# Isoleucylvaline

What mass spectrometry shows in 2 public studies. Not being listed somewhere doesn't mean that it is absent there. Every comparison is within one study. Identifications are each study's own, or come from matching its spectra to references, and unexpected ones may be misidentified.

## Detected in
  blood plasma (Homo sapiens); 1 study
  blood serum (Homo sapiens); 1 study
  fruit (Phoenix dactylifera); 1 study